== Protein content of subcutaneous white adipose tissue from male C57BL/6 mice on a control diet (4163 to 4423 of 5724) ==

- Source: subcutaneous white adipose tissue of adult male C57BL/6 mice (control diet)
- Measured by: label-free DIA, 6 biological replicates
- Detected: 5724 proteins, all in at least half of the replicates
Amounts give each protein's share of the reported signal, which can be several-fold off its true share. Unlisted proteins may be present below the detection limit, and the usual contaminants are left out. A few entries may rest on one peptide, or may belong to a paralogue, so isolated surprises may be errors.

gene,amount (ppm),seen_in
Xrn1,12,5/6
Lemd2,12,6/6
Rhbdd2,12,6/6
Tm9sf1,12,6/6
Acsm3,12,6/6
Mrps15,12,6/6
Mpdz,12,6/6
Washc3,12,6/6
Gadd45gip1,12,5/6
Myo1e,12,6/6
Lhpp,12,6/6
Commd8,12,5/6
Dffa,12,5/6
Alox5,12,6/6
Supt16h,12,5/6
Tprg1l,12,6/6
Flrt2,12,5/6
Ciapin1,12,6/6
Ankrd27,12,6/6
Itsn2,12,6/6
Phldb1,12,6/6
Akt1,12,6/6
Rps6ka5,12,6/6
Rabgef1,12,6/6
Prkag1,12,6/6
Ppp6r3,12,6/6
FRRS1,12,6/6
Jam3,12,5/6
Tbc1d22a,12,6/6
Sars2,12,6/6
Bltp2,12,6/6
Sparcl1,12,6/6
Mecp2,12,6/6
Dhx29,12,6/6
Scfd2,12,6/6
Ctif,12,6/6
Dnmt1,12,6/6
Mrpl41,12,6/6
Snf8,12,6/6
Cyb5d2,12,6/6
Hoga1,12,6/6
Mocs1,12,6/6
Atp11c,12,6/6
Tmed1,12,6/6
Enah,12,6/6
Smu1,12,6/6
Dst,12,6/6
Manba,12,6/6
Arih2,12,6/6
Klc2,12,5/6
Parp4,12,6/6
Smyd2,12,6/6
Tmem87a,12,6/6
Macf1,12,6/6
Nudt8,12,6/6
Nceh1,12,6/6
Slain2,12,6/6
Stard10,12,6/6
Ripk3,12,6/6
Bin2,12,6/6
Micos10,12,5/6
Rbm47,12,6/6
Gucy1a1,12,6/6
Bid,12,6/6
Edem3,12,6/6
Ctnnbl1,12,6/6
Shc1,12,6/6
Zfyve1,12,6/6
Rabggtb,12,5/6
Pgm2l1,12,6/6
Gsdme,12,6/6
Calcoco1,12,6/6
Cd55,12,6/6
Tor2a,12,6/6
Tmem123,12,4/6
Mpo,12,6/6
Zyg11b,12,6/6
Gmpr,12,6/6
Ikbkg,12,6/6
Kif3a,12,6/6
Limd1,12,6/6
Adap2,12,6/6
Triobp,12,6/6
Hycc2,12,6/6
Shmt1,12,6/6
Mtus1,12,6/6
Ctu1,12,6/6
Mstn,12,3/6
Ncf4,12,6/6
Abcb1b/Abcb1a,12,5/6
Fhit,12,6/6
Naa25,12,6/6
Dip2a,12,6/6
Mpp7,12,6/6
Ddx21,12,6/6
Cdo1,12,6/6
Cyp2d11,12,5/6
Tbxas1,12,6/6
Tle1/Tle4/Tle2,12,5/6
Retreg2,12,6/6
Emb,12,6/6
Sash1,12,6/6
Icoslg,12,6/6
Arb2a,12,5/6
Snx8,12,6/6
Zzef1,12,6/6
Cacnb1,12,4/6
Lztfl1,12,6/6
Mrps22,12,6/6
Agps,12,6/6
Commd5,12,6/6
Ncor1,12,4/6
Vrk1,12,6/6
Polr2c,12,6/6
Q5EBG8,12,6/6
Srp14,12,6/6
Wdr44,12,6/6
Pgap1,12,6/6
Syngr1,12,5/6
Fbl,12,6/6
Nfib,12,5/6
Nup35,12,6/6
Selp,12,6/6
Slc35f6,12,6/6
Fbxl8,12,6/6
Castor1,12,6/6
Gan,12,4/6
Cdk11b,12,4/6
Malt1,12,6/6
Prkg1,12,6/6
Gulp1,12,5/6
Zng1,12,6/6
Kank3,12,6/6
Rft1,12,4/6
Apobr,11,6/6
Thg1l,11,6/6
Ptdss1,11,5/6
Msmo1,11,5/6
Tgfbr3,11,6/6
Osbpl8,11,6/6
Gpc1,11,6/6
Nedd1,11,6/6
Rbbp7,11,6/6
Ranbp9,11,6/6
Tmem160,11,6/6
Ilkap,11,6/6
Tstd3,11,5/6
Zdhhc5,11,6/6
Pacs2,11,6/6
Rnmt,11,6/6
Bcl2,11,6/6
Trim56,11,6/6
Dnase2,11,6/6
Hck,11,6/6
Cog2,11,6/6
Mrps7,11,6/6
Bmp2k,11,6/6
Nop10,11,3/6
Pex6,11,6/6
Pamr1,11,5/6
Naa10,11,6/6
Igfbp5,11,4/6
Minpp1,11,6/6
Caskin2,11,6/6
Sirt5,11,6/6
Kdf1,11,6/6
Nadk2,11,6/6
Larp1,11,6/6
Chst12,11,5/6
Numbl,11,6/6
Ferry3,11,5/6
Tmem41b,11,6/6
Sh3d19,11,5/6
Ankrd40,11,6/6
Exosc9,11,6/6
Dtx3l,11,6/6
Acaa1b,11,6/6
Dop1b,11,6/6
Thoc3,11,6/6
Mrpl14,11,6/6
Senp8,11,5/6
Dip2b,11,6/6
Nudcd1,11,6/6
Tle3,11,6/6
Dab2ip,11,6/6
Ctbp2,11,6/6
Gtf2f2,11,5/6
Timm29,11,6/6
Kcmf1,11,6/6
Cda,11,5/6
Erlec1,11,6/6
Stx18,11,6/6
Mkrn2,11,6/6
Dnajc10,11,6/6
Mrps27,11,6/6
Slc4a4,11,6/6
Mrpl43,11,5/6
Gas7,11,6/6
Rusf1,11,6/6
Lrch3,11,6/6
Ids,11,6/6
Snx15,11,6/6
Anapc1,11,6/6
Sec14l2,11,6/6
Galnt1,11,6/6
Cd109,11,6/6
Eif2b2,11,6/6
Eif1,11,6/6
Srsf5,11,6/6
Cmtm7,11,5/6
P3h4,11,6/6
Lrrfip2,11,6/6
Dis3,11,6/6
S100a16,11,6/6
Pigt,11,6/6
Ptprf,11,6/6
Ppp4r2,11,6/6
Pllp,11,4/6
Spryd4,11,5/6
Abca6,11,6/6
Dipk1a,11,5/6
Kpna2,11,6/6
Cidec,11,6/6
Ube2g1,11,6/6
Cnot3,11,6/6
Dhx30,11,6/6
Brcc3,11,6/6
Masp1,11,5/6
Mrpl15,11,6/6
Tmem63a,11,6/6
Timm17a,11,6/6
Nf1,11,5/6
Mtmr12,11,6/6
Vps53,11,6/6
Clptm1l,11,6/6
Cd48,11,6/6
Slc25a46,11,5/6
Negr1,11,6/6
Dohh,11,6/6
Eif2b1,11,6/6
Avil,11,5/6
Wdr48,11,6/6
Slc12a7,11,6/6
Mtm1,11,6/6
Ppip5k1,11,6/6
Prrc2a,11,6/6
Smpdl3b,11,5/6
Hmgn2,11,6/6
Clec11a,11,6/6
Mcm4,11,5/6
Rabep1,11,6/6
Aven,11,6/6
Csrp2,11,6/6
Grk6,11,6/6
Ubr1,11,6/6
Irak3,11,6/6
Dpp8,11,6/6
Mettl13,11,6/6
Q9D7E4,11,6/6
Pitpnm1,11,6/6
Myo9b,11,6/6